cox6a1.L (Cytochrome c oxidase subunit) in Xenopus laevis

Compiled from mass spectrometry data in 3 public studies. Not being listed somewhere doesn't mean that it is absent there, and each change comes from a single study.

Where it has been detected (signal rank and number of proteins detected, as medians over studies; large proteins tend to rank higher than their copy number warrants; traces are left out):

animal cap blastomeres: #500 of 740 (1 study)

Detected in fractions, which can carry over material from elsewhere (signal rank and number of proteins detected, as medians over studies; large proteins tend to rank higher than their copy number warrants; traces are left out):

D11 blastomere, aspirated subcellular portion: #350 of 1200 (1 study)

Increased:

Xenopus laevis A6-MCI kidney epithelial cells (inducible Multicilin); dexamethasone (72 h) vs not induced: 1.5-fold (n=3)